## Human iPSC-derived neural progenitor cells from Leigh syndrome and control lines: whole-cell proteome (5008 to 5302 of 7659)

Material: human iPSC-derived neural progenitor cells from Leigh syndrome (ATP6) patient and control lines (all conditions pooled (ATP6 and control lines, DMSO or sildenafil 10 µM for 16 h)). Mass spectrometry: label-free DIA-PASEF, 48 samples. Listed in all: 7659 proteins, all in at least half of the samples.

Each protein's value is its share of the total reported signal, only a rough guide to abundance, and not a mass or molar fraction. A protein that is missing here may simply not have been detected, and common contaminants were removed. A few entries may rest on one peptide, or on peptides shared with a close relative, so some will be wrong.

| rank | gene | accession | protein name | abundance (ppm) |
| --- | --- | --- | --- | --- |
| 5008 | DSG2 | Q14126 | Desmoglein-2 | 23 |
| 5009 | C5orf24 | Q7Z6I8 | UPF0461 protein C5orf24 | 23 |
| 5010 | CD2AP | Q9Y5K6 | CD2-associated protein | 23 |
| 5011 | TINAGL1 | Q9GZM7 | Tubulointerstitial nephritis antigen-like | 23 |
| 5012 | ANKRD27 | Q96NW4 | Ankyrin repeat domain-containing protein 27 | 23 |
| 5013 | TMSB4X | P62328 | Thymosin beta-4 | 23 |
| 5014 | PRKACB | P22694 | cAMP-dependent protein kinase catalytic subunit beta | 23 |
| 5015 | RNF34 | Q969K3 | E3 ubiquitin-protein ligase RNF34 | 23 |
| 5016 | MAN2B1 | O00754 | Lysosomal alpha-mannosidase | 23 |
| 5017 | PRXL2B | Q8TBF2 | Prostamide/prostaglandin F synthase | 23 |
| 5018 | GMEB2 | Q9UKD1 | Glucocorticoid modulatory element-binding protein 2 | 23 |
| 5019 | NANP | Q8TBE9 | N-acylneuraminate-9-phosphatase | 23 |
| 5020 | NAA20 | P61599 | N-alpha-acetyltransferase 20 | 23 |
| 5021 | C18orf32 | Q8TCD1 | UPF0729 protein C18orf32 | 23 |
| 5022 | OIP5 | O43482 | Protein Mis18-beta | 23 |
| 5023 | SELENOS | Q9BQE4 | Selenoprotein S | 23 |
| 5024 | MOSPD2 | Q8NHP6 | Motile sperm domain-containing protein 2 | 23 |
| 5025 | EPS8 | Q12929 | Epidermal growth factor receptor kinase substrate 8 | 23 |
| 5026 | CCNK | O75909 | Cyclin-K | 23 |
| 5027 | LRCH4 | O75427 | Leucine-rich repeat and calponin homology domain-containing protein 4 | 23 |
| 5028 | CEND1 | Q8N111 | Cell cycle exit and neuronal differentiation protein 1 | 23 |
| 5029 | JUND | P17535 | Transcription factor JunD | 23 |
| 5030 | DUX3 | Q96PT4 | Putative double homeobox protein 3 | 22 |
| 5031 | CERK | Q8TCT0 | Ceramide kinase | 22 |
| 5032 | ZNFX1 | Q9P2E3 | NFX1-type zinc finger-containing protein 1 | 22 |
| 5033 | YIPF3 | Q9GZM5 | Protein YIPF3 | 22 |
| 5034 | RRAGC | Q9HB90 | Ras-related GTP-binding protein C | 22 |
| 5035 | KANSL3 | Q9P2N6 | KAT8 regulatory NSL complex subunit 3 | 22 |
| 5036 | SHPK | Q9UHJ6 | Sedoheptulokinase | 22 |
| 5037 | ABR | Q12979 | Active breakpoint cluster region-related protein | 22 |
| 5038 | TRMT2A | Q8IZ69 | tRNA (uracil-5-)-methyltransferase homolog A | 22 |
| 5039 | MANBA | O00462 | Beta-mannosidase | 22 |
| 5040 | EDRF1 | Q3B7T1 | Erythroid differentiation-related factor 1 | 22 |
| 5041 | ZFP37 | Q9Y6Q3 | Zinc finger protein 37 homolog | 22 |
| 5042 | GAPVD1 | Q14C86 | GTPase-activating protein and VPS9 domain-containing protein 1 | 22 |
| 5043 | NEK6 | Q9HC98 | Serine/threonine-protein kinase Nek6 | 22 |
| 5044 | SLC25A20 | O43772 | Mitochondrial carnitine/acylcarnitine carrier protein | 22 |
| 5045 | ANKRD50 | Q9ULJ7 | Ankyrin repeat domain-containing protein 50 | 22 |
| 5046 | CD9 | P21926 | CD9 antigen | 22 |
| 5047 | NMT2 | O60551 | Glycylpeptide N-tetradecanoyltransferase 2 | 22 |
| 5048 | TECPR2 | O15040 | Tectonin beta-propeller repeat-containing protein 2 | 22 |
| 5049 | GEMIN2 | O14893 | Gem-associated protein 2 | 22 |
| 5050 | CDC42SE2 | Q9NRR3 | CDC42 small effector protein 2 | 22 |
| 5051 | NECAP2 | Q9NVZ3 | Adaptin ear-binding coat-associated protein 2 | 22 |
| 5052 | MTERF4 | Q7Z6M4 | Transcription termination factor 4, mitochondrial | 22 |
| 5053 | SHPRH | Q149N8 | E3 ubiquitin-protein ligase SHPRH | 22 |
| 5054 | CHD6 | Q8TD26 | Chromodomain-helicase-DNA-binding protein 6 | 22 |
| 5055 | EPHA3 | P29320 | Ephrin type-A receptor 3 | 22 |
| 5056 | UBP1 | Q9NZI7 | Upstream-binding protein 1 | 22 |
| 5057 | MCRS1 | Q96EZ8 | Microspherule protein 1 | 22 |
| 5058 | TRAPPC13 | A5PLN9 | Trafficking protein particle complex subunit 13 | 22 |
| 5059 | BICD2 | Q8TD16 | Protein bicaudal D homolog 2 | 22 |
| 5060 | NOPCHAP1 | Q8N5I9 | NOP protein chaperone 1 | 22 |
| 5061 | OVCA2 | Q8WZ82 | Esterase OVCA2 | 22 |
| 5062 | TIAM2 | Q8IVF5 | Rho guanine nucleotide exchange factor TIAM2 | 22 |
| 5063 | ARFRP1 | Q13795 | ADP-ribosylation factor-related protein 1 | 22 |
| 5064 | EHD4 | Q9H223 | EH domain-containing protein 4 | 22 |
| 5065 | DAP | P51397 | Death-associated protein 1 | 22 |
| 5066 | UBR2 | Q8IWV8 | E3 ubiquitin-protein ligase UBR2 | 22 |
| 5067 | APPL2 | Q8NEU8 | DCC-interacting protein 13-beta | 22 |
| 5068 | TMEM51 | Q9NW97 | Transmembrane protein 51 | 22 |
| 5069 | FUT8 | Q9BYC5 | Alpha-(1,6)-fucosyltransferase | 22 |
| 5070 | DENND4C | Q5VZ89 | DENN domain-containing protein 4C | 22 |
| 5071 | ASAP3 | Q8TDY4 | Arf-GAP with SH3 domain, ANK repeat and PH domain-containing protein 3 | 22 |
| 5072 | CCDC92 | Q53HC0 | Coiled-coil domain-containing protein 92 | 22 |
| 5073 | ODF2 | Q5BJF6 | Outer dense fiber protein 2 | 22 |
| 5074 | ERCC6L | Q2NKX8 | DNA excision repair protein ERCC-6-like | 22 |
| 5075 | INPP5F | Q9Y2H2 | Phosphatidylinositide phosphatase SAC2 | 22 |
| 5076 | PPCDC | Q96CD2 | Phosphopantothenoylcysteine decarboxylase | 22 |
| 5077 | ALG8 | Q9BVK2 | Dolichyl pyrophosphate Glc1Man9GlcNAc2 alpha-1,3-glucosyltransferase | 22 |
| 5078 | RP9 | Q8TA86 | Retinitis pigmentosa 9 protein | 22 |
| 5079 | POU3F3 | P20264 | POU domain, class 3, transcription factor 3 | 22 |
| 5080 | NDUFB7 | P17568 | NADH dehydrogenase [ubiquinone] 1 beta subcomplex subunit 7 | 22 |
| 5081 | SSX2IP | Q9Y2D8 | Afadin- and alpha-actinin-binding protein | 22 |
| 5082 | TIPIN | Q9BVW5 | TIMELESS-interacting protein | 22 |
| 5083 | PELI1 | Q96FA3 | E3 ubiquitin-protein ligase pellino homolog 1 | 22 |
| 5084 | TRAF2 | Q12933 | TNF receptor-associated factor 2 | 22 |
| 5085 | ZNF777 | Q9ULD5 | Zinc finger protein 777 | 22 |
| 5086 | ELFN1 | P0C7U0 | Protein ELFN1 | 22 |
| 5087 | KDM3A | Q9Y4C1 | Lysine-specific demethylase 3A | 22 |
| 5088 | TBP | P20226 | TATA-box-binding protein | 22 |
| 5089 | LGALS1 | P09382 | Galectin-1 | 22 |
| 5090 | DCC | P43146 | Netrin receptor DCC | 22 |
| 5091 | DIPK2A | Q8NDZ4 | Divergent protein kinase domain 2A | 22 |
| 5092 | TMEM65 | Q6PI78 | Transmembrane protein 65 | 22 |
| 5093 | OSBPL2 | Q9H1P3 | Oxysterol-binding protein-related protein 2 | 22 |
| 5094 | ERBB2 | P04626 | Receptor tyrosine-protein kinase erbB-2 | 22 |
| 5095 | ACACB | O00763 | Acetyl-CoA carboxylase 2 | 22 |
| 5096 | KIF13B | Q9NQT8 | Kinesin-like protein KIF13B | 22 |
| 5097 | FNIP1 | Q8TF40 | Folliculin-interacting protein 1 | 22 |
| 5098 | CPNE2 | Q96FN4 | Copine-2 | 22 |
| 5099 | MAPK14 | Q16539 | Mitogen-activated protein kinase 14 | 22 |
| 5100 | CEBPZOS | A8MTT3 | Protein CEBPZOS | 22 |
| 5101 | TOM1L2 | Q6ZVM7 | TOM1-like protein 2 | 22 |
| 5102 | BCAR1 | P56945 | Breast cancer anti-estrogen resistance protein 1 | 22 |
| 5103 | MINDY1 | Q8N5J2 | Ubiquitin carboxyl-terminal hydrolase MINDY-1 | 22 |
| 5104 | DHX33 | Q9H6R0 | ATP-dependent RNA helicase DHX33 | 22 |
| 5105 | PRELID1 | Q9Y255 | PRELI domain-containing protein 1, mitochondrial | 22 |
| 5106 | CYP7B1 | O75881 | Cytochrome P450 7B1 | 22 |
| 5107 | PARG | Q86W56 | Poly(ADP-ribose) glycohydrolase | 22 |
| 5108 | RAB22A | Q9UL26 | Ras-related protein Rab-22A | 22 |
| 5109 | FER1L4 | FER1L4 |  | 22 |
| 5110 | RIOX2 | Q8IUF8 | Ribosomal oxygenase 2 | 22 |
| 5111 | WASHC3 | Q9Y3C0 | WASH complex subunit 3 | 22 |
| 5112 | RPUSD4 | Q96CM3 | Pseudouridylate synthase RPUSD4, mitochondrial | 22 |
| 5113 | L3MBTL2 | Q969R5 | Lethal(3)malignant brain tumor-like protein 2 | 22 |
| 5114 | UBE4B | O95155 | Ubiquitin conjugation factor E4 B | 22 |
| 5115 | INO80 | Q9ULG1 | Chromatin-remodeling ATPase INO80 | 22 |
| 5116 | PTDSS1 | P48651 | Phosphatidylserine synthase 1 | 22 |
| 5117 | TRIM5 | Q9C035 | Tripartite motif-containing protein 5 | 22 |
| 5118 | MTMR1 | Q13613 | Phosphatidylinositol-3-phosphate phosphatase MTMR1 | 22 |
| 5119 | SFRP2 | Q96HF1 | Secreted frizzled-related protein 2 | 22 |
| 5120 | FIZ1 | Q96SL8 | Flt3-interacting zinc finger protein 1 | 22 |
| 5121 | RAD51AP1 | Q96B01 | RAD51-associated protein 1 | 22 |
| 5122 | CEP83 | Q9Y592 | Centrosomal protein of 83 kDa | 22 |
| 5123 | HSPB11 | HSPB11 |  | 22 |
| 5124 | FGF13 | Q92913 | Fibroblast growth factor 13 | 22 |
| 5125 | RAB1B | Q9H0U4 | Ras-related protein Rab-1B | 22 |
| 5126 | GTPBP2 | Q9BX10 | GTP-binding protein 2 | 22 |
| 5127 | ARID3B | Q8IVW6 | AT-rich interactive domain-containing protein 3B | 22 |
| 5128 | BCAM | P50895 | Basal cell adhesion molecule | 22 |
| 5129 | KIF7 | Q2M1P5 | Kinesin-like protein KIF7 | 22 |
| 5130 | REEP4 | Q9H6H4 | Receptor expression-enhancing protein 4 | 22 |
| 5131 | KAT2A | Q92830 | Histone acetyltransferase KAT2A | 21 |
| 5132 | TBK1 | Q9UHD2 | Serine/threonine-protein kinase TBK1 | 21 |
| 5133 | ZMYM1 | Q5SVZ6 | Zinc finger MYM-type protein 1 | 21 |
| 5134 | EPC1 | Q9H2F5 | Enhancer of polycomb homolog 1 | 21 |
| 5135 | ZNF385A | Q96PM9 | Zinc finger protein 385A | 21 |
| 5136 | PTGR2 | Q8N8N7 | Prostaglandin reductase 2 | 21 |
| 5137 | LGR4 | Q9BXB1 | Leucine-rich repeat-containing G-protein coupled receptor 4 | 21 |
| 5138 | ARFGEF2 | Q9Y6D5 | Brefeldin A-inhibited guanine nucleotide-exchange protein 2 | 21 |
| 5139 | KCTD5 | Q9NXV2 | BTB/POZ domain-containing protein KCTD5 | 21 |
| 5140 | SLAIN1 | Q8ND83 | SLAIN motif-containing protein 1 | 21 |
| 5141 | ANO6 | Q4KMQ2 | Anoctamin-6 | 21 |
| 5142 | FAM149B1 | Q96BN6 | Primary cilium assembly protein FAM149B1 | 21 |
| 5143 | ZNHIT3 | Q15649 | Zinc finger HIT domain-containing protein 3 | 21 |
| 5144 | MED9 | Q9NWA0 | Mediator of RNA polymerase II transcription subunit 9 | 21 |
| 5145 | ZNF800 | Q2TB10 | Zinc finger protein 800 | 21 |
| 5146 | FAM210A | Q96ND0 | Protein FAM210A | 21 |
| 5147 | IQGAP3 | Q86VI3 | Ras GTPase-activating-like protein IQGAP3 | 21 |
| 5148 | SCRN3 | Q0VDG4 | Secernin-3 | 21 |
| 5149 | DSCC1 | Q9BVC3 | Sister chromatid cohesion protein DCC1 | 21 |
| 5150 | ECT2 | Q9H8V3 | Protein ECT2 | 21 |
| 5151 | ZBTB9 | Q96C00 | Zinc finger and BTB domain-containing protein 9 | 21 |
| 5152 | RBBP8 | Q99708 | DNA endonuclease RBBP8 | 21 |
| 5153 | C8orf82 | Q6P1X6 | UPF0598 protein C8orf82 | 21 |
| 5154 | FAM193A | P78312 | Protein FAM193A | 21 |
| 5155 | TMEM126B | Q8IUX1 | Complex I assembly factor TMEM126B, mitochondrial | 21 |
| 5156 | GATAD1 | Q8WUU5 | GATA zinc finger domain-containing protein 1 | 21 |
| 5157 | PTP4A1 | Q93096 | Protein tyrosine phosphatase type IVA 1 | 21 |
| 5158 | LRRC7 | Q96NW7 | Leucine-rich repeat-containing protein 7 | 21 |
| 5159 | PRPS2 | P11908 | Ribose-phosphate pyrophosphokinase 2 | 21 |
| 5160 | MLYCD | O95822 | Malonyl-CoA decarboxylase, mitochondrial | 21 |
| 5161 | GIT2 | Q14161 | ARF GTPase-activating protein GIT2 | 21 |
| 5162 | GALM | Q96C23 | Galactose mutarotase | 21 |
| 5163 | CPPED1 | Q9BRF8 | Serine/threonine-protein phosphatase CPPED1 | 21 |
| 5164 | PDCD2 | Q16342 | Programmed cell death protein 2 | 21 |
| 5165 | FAT1 | Q14517 | Protocadherin Fat 1 | 21 |
| 5166 | MAP4K5 | Q9Y4K4 | Mitogen-activated protein kinase kinase kinase kinase 5 | 21 |
| 5167 | CHD9 | Q3L8U1 | Chromodomain-helicase-DNA-binding protein 9 | 21 |
| 5168 | RB1CC1 | Q8TDY2 | RB1-inducible coiled-coil protein 1 | 21 |
| 5169 | PRKCA | P17252 | Protein kinase C alpha type | 21 |
| 5170 | HS6ST2 | Q96MM7 | Heparan-sulfate 6-O-sulfotransferase 2 | 21 |
| 5171 | ACTR3B | Q9P1U1 | Actin-related protein 3B | 21 |
| 5172 | SP2 | Q02086 | Transcription factor Sp2 | 21 |
| 5173 | MARK1 | Q9P0L2 | Serine/threonine-protein kinase MARK1 | 21 |
| 5174 | USP28 | Q96RU2 | Ubiquitin carboxyl-terminal hydrolase 28 | 21 |
| 5175 | TRIM36 | Q9NQ86 | E3 ubiquitin-protein ligase TRIM36 | 21 |
| 5176 | ANGPTL2 | Q9UKU9 | Angiopoietin-related protein 2 | 21 |
| 5177 | ESS2 | Q96DF8 | Splicing factor ESS-2 homolog | 21 |
| 5178 | FILIP1L | Q4L180 | Filamin A-interacting protein 1-like | 21 |
| 5179 | SAMD1 | Q6SPF0 | Sterile alpha motif domain-containing protein 1 | 21 |
| 5180 | NUDT10 | Q8NFP7 | Diphosphoinositol polyphosphate phosphohydrolase 3-alpha | 21 |
| 5181 | RNF139 | Q8WU17 | E3 ubiquitin-protein ligase RNF139 | 21 |
| 5182 | MTM1 | Q13496 | Myotubularin | 21 |
| 5183 | ZNF106 | Q9H2Y7 | Zinc finger protein 106 | 21 |
| 5184 | TMEM169 | Q96HH4 | Transmembrane protein 169 | 21 |
| 5185 | GLRX | P35754 | Glutaredoxin-1 | 21 |
| 5186 | TRIO | O75962 | Triple functional domain protein | 21 |
| 5187 | FARS2 | O95363 | Phenylalanine--tRNA ligase, mitochondrial | 21 |
| 5188 | TOMM7 | Q9P0U1 | Mitochondrial import receptor subunit TOM7 homolog | 21 |
| 5189 | PLEKHA8 | Q96JA3 | Pleckstrin homology domain-containing family A member 8 | 21 |
| 5190 | PTP4A2 | Q12974 | Protein tyrosine phosphatase type IVA 2 | 21 |
| 5191 | DMAC1 | Q96GE9 | Distal membrane-arm assembly complex protein 1 | 21 |
| 5192 | GAN | Q9H2C0 | Gigaxonin | 21 |
| 5193 | CYBC1 | Q9BQA9 | Cytochrome b-245 chaperone 1 | 21 |
| 5194 | METTL7A | METTL7A |  | 21 |
| 5195 | RABGEF1 | Q9UJ41 | Rab5 GDP/GTP exchange factor | 21 |
| 5196 | MKLN1 | Q9UL63 | Muskelin | 21 |
| 5197 | GSTCD | Q8NEC7 | Glutathione S-transferase C-terminal domain-containing protein | 21 |
| 5198 | INO80E | Q8NBZ0 | INO80 complex subunit E | 21 |
| 5199 | TRIM4 | Q9C037 | E3 ubiquitin-protein ligase TRIM4 | 21 |
| 5200 | TSR3 | Q9UJK0 | 18S rRNA aminocarboxypropyltransferase | 21 |
| 5201 | OFD1 | O75665 | Centriole and centriolar satellite protein OFD1 | 21 |
| 5202 | N4BP3 | O15049 | NEDD4-binding protein 3 | 21 |
| 5203 | GATC | O43716 | Glutamyl-tRNA(Gln) amidotransferase subunit C, mitochondrial | 21 |
| 5204 | PURA | Q00577 | Transcriptional activator protein Pur-alpha | 21 |
| 5205 | LRP8 | Q14114 | Low-density lipoprotein receptor-related protein 8 | 21 |
| 5206 | UBE3C | Q15386 | Ubiquitin-protein ligase E3C | 21 |
| 5207 | WDR7 | Q9Y4E6 | WD repeat-containing protein 7 | 21 |
| 5208 | ABHD6 | Q9BV23 | Monoacylglycerol lipase ABHD6 | 21 |
| 5209 | PARS2 | Q7L3T8 | Probable proline--tRNA ligase, mitochondrial | 21 |
| 5210 | TERF1 | P54274 | Telomeric repeat-binding factor 1 | 21 |
| 5211 | NOTCH2 | Q04721 | Neurogenic locus notch homolog protein 2 | 21 |
| 5212 | PYCR3 | Q53H96 | Pyrroline-5-carboxylate reductase 3 | 21 |
| 5213 | COX8A | P10176 | Cytochrome c oxidase subunit 8A, mitochondrial | 21 |
| 5214 | ELOF1 | P60002 | Transcription elongation factor 1 homolog | 21 |
| 5215 | NECTIN3 | Q9NQS3 | Nectin-3 | 21 |
| 5216 | PDLIM3 | Q53GG5 | PDZ and LIM domain protein 3 | 21 |
| 5217 | SMPD3 | Q9NY59 | Sphingomyelin phosphodiesterase 3 | 21 |
| 5218 | R3HDM1 | Q15032 | R3H domain-containing protein 1 | 21 |
| 5219 | SETX | Q7Z333 | Probable helicase senataxin | 21 |
| 5220 | DNAJC18 | Q9H819 | DnaJ homolog subfamily C member 18 | 21 |
| 5221 | LIX1L | Q8IVB5 | LIX1-like protein | 21 |
| 5222 | FCHSD2 | O94868 | F-BAR and double SH3 domains protein 2 | 21 |
| 5223 | KAT14 | Q9H8E8 | Cysteine-rich protein 2-binding protein | 21 |
| 5224 | SLC6A8 | P48029 | Sodium- and chloride-dependent creatine transporter 1 | 21 |
| 5225 | MIA2 | Q96PC5 | Melanoma inhibitory activity protein 2 | 21 |
| 5226 | USP36 | Q9P275 | Ubiquitin carboxyl-terminal hydrolase 36 | 21 |
| 5227 | ARHGEF11 | O15085 | Rho guanine nucleotide exchange factor 11 | 21 |
| 5228 | C18orf21 | Q32NC0 | UPF0711 protein C18orf21 | 21 |
| 5229 | TMEM132B | Q14DG7 | Transmembrane protein 132B | 20 |
| 5230 | IP6K1 | Q92551 | Inositol hexakisphosphate kinase 1 | 20 |
| 5231 | FAM184A | Q8NB25 | Protein FAM184A | 20 |
| 5232 | SUPT3H | O75486 | Transcription initiation protein SPT3 homolog | 20 |
| 5233 | PTGFRN | Q9P2B2 | Prostaglandin F2 receptor negative regulator | 20 |
| 5234 | SUV39H1 | O43463 | Histone-lysine N-methyltransferase SUV39H1 | 20 |
| 5235 | PPP2R3A | Q06190 | Serine/threonine-protein phosphatase 2A regulatory subunit B'' subunit alpha | 20 |
| 5236 | SENP6 | Q9GZR1 | Sentrin-specific protease 6 | 20 |
| 5237 | B4GAT1 | O43505 | Beta-1,4-glucuronyltransferase 1 | 20 |
| 5238 | RABL2B | Q9UNT1 | Rab-like protein 2B | 20 |
| 5239 | SPIN2B | Q9BPZ2 | Spindlin-2B | 20 |
| 5240 | NCOA3 | Q9Y6Q9 | Nuclear receptor coactivator 3 | 20 |
| 5241 | TRAPPC12 | Q8WVT3 | Trafficking protein particle complex subunit 12 | 20 |
| 5242 | NCBP2AS2 | Q69YL0 | Protein NCBP2AS2 | 20 |
| 5243 | ECSIT | Q9BQ95 | Evolutionarily conserved signaling intermediate in Toll pathway, mitochondrial | 20 |
| 5244 | DMXL2 | Q8TDJ6 | DmX-like protein 2 | 20 |
| 5245 | REEP3 | Q6NUK4 | Receptor expression-enhancing protein 3 | 20 |
| 5246 | SETD7 | Q8WTS6 | Histone-lysine N-methyltransferase SETD7 | 20 |
| 5247 | CEP350 | Q5VT06 | Centrosome-associated protein 350 | 20 |
| 5248 | WRN | Q14191 | Bifunctional 3'-5' exonuclease/ATP-dependent helicase WRN | 20 |
| 5249 | CCDC174 | Q6PII3 | Coiled-coil domain-containing protein 174 | 20 |
| 5250 | DNAJB14 | Q8TBM8 | DnaJ homolog subfamily B member 14 | 20 |
| 5251 | ALMS1 | Q8TCU4 | Centrosome-associated protein ALMS1 | 20 |
| 5252 | LYRM4 | Q9HD34 | LYR motif-containing protein 4 | 20 |
| 5253 | GLRX2 | Q9NS18 | Glutaredoxin-2, mitochondrial | 20 |
| 5254 | MED6 | O75586 | Mediator of RNA polymerase II transcription subunit 6 | 20 |
| 5255 | LCOR | Q96JN0 | Ligand-dependent corepressor | 20 |
| 5256 | DTX3 | Q8N9I9 | Probable E3 ubiquitin-protein ligase DTX3 | 20 |
| 5257 | DCAF5 | Q96JK2 | DDB1- and CUL4-associated factor 5 | 20 |
| 5258 | TCF3 | P15923 | Transcription factor E2-alpha | 20 |
| 5259 | HDAC4 | P56524 | Histone deacetylase 4 | 20 |
| 5260 | ZAP70 | P43403 | Tyrosine-protein kinase ZAP-70 | 20 |
| 5261 | ZNF268 | Q14587 | Zinc finger protein 268 | 20 |
| 5262 | KIF20B | Q96Q89 | Kinesin-like protein KIF20B | 20 |
| 5263 | KIF14 | Q15058 | Kinesin-like protein KIF14 | 20 |
| 5264 | IFT122 | Q9HBG6 | Intraflagellar transport protein 122 homolog | 20 |
| 5265 | STON1 | Q9Y6Q2 | Stonin-1 | 20 |
| 5266 | TBC1D7 | Q9P0N9 | TBC1 domain family member 7 | 20 |
| 5267 | QSER1 | Q2KHR3 | Glutamine and serine-rich protein 1 | 20 |
| 5268 | ITFG1 | Q8TB96 | T-cell immunomodulatory protein | 20 |
| 5269 | KIF13A | Q9H1H9 | Kinesin-like protein KIF13A | 20 |
| 5270 | ANKRD52 | Q8NB46 | Serine/threonine-protein phosphatase 6 regulatory ankyrin repeat subunit C | 20 |
| 5271 | HES5 | Q5TA89 | Transcription factor HES-5 | 20 |
| 5272 | VAT1L | Q9HCJ6 | Synaptic vesicle membrane protein VAT-1 homolog-like | 20 |
| 5273 | RABL2A | Q9UBK7 | Rab-like protein 2A | 20 |
| 5274 | PCYOX1L | Q8NBM8 | Prenylcysteine oxidase 1-like | 20 |
| 5275 | TAF2 | Q6P1X5 | Transcription initiation factor TFIID subunit 2 | 20 |
| 5276 | EXT2 | Q93063 | Exostosin-2 | 20 |
| 5277 | DNAJB5 | O75953 | DnaJ homolog subfamily B member 5 | 20 |
| 5278 | NEDD4 | P46934 | E3 ubiquitin-protein ligase NEDD4 | 20 |
| 5279 | TMUB2 | Q71RG4 | Transmembrane and ubiquitin-like domain-containing protein 2 | 20 |
| 5280 | MRTFB | Q9ULH7 | Myocardin-related transcription factor B | 20 |
| 5281 | SYVN1 | Q86TM6 | E3 ubiquitin-protein ligase synoviolin | 20 |
| 5282 | ARSK | Q6UWY0 | Arylsulfatase K | 20 |
| 5283 | WDR62 | O43379 | WD repeat-containing protein 62 | 20 |
| 5284 | IGSF10 | Q6WRI0 | Immunoglobulin superfamily member 10 | 20 |
| 5285 | ZBED5 | Q49AG3 | Zinc finger BED domain-containing protein 5 | 20 |
| 5286 | CACUL1 | Q86Y37 | CDK2-associated and cullin domain-containing protein 1 | 20 |
| 5287 | BIRC2 | Q13490 | Baculoviral IAP repeat-containing protein 2 | 20 |
| 5288 | PLXNA3 | P51805 | Plexin-A3 | 20 |
| 5289 | TANGO6 | Q9C0B7 | Transport and Golgi organization protein 6 homolog | 20 |
| 5290 | DUS2 | Q9NX74 | tRNA-dihydrouridine(20) synthase [NAD(P)+]-like | 20 |
| 5291 | CCDC117 | Q8IWD4 | Coiled-coil domain-containing protein 117 | 20 |
| 5292 | KBTBD6 | Q86V97 | Kelch repeat and BTB domain-containing protein 6 | 20 |
| 5293 | HAX1 | O00165 | HCLS1-associated protein X-1 | 20 |
| 5294 | SLC35E1 | Q96K37 | Solute carrier family 35 member E1 | 20 |
| 5295 | RAB3IP | Q96QF0 | Rab-3A-interacting protein | 20 |
| 5296 | DHX34 | Q14147 | Probable ATP-dependent RNA helicase DHX34 | 20 |
| 5297 | CDO1 | Q16878 | Cysteine dioxygenase type 1 | 20 |
| 5298 | TOPBP1 | Q92547 | DNA topoisomerase 2-binding protein 1 | 20 |
| 5299 | MEIS2 | O14770 | Homeobox protein Meis2 | 20 |
| 5300 | KATNA1 | O75449 | Katanin p60 ATPase-containing subunit A1 | 20 |
| 5301 | EVA1C | P58658 | Protein eva-1 homolog C | 20 |
| 5302 | RALGPS2 | Q86X27 | Ras-specific guanine nucleotide-releasing factor RalGPS2 | 20 |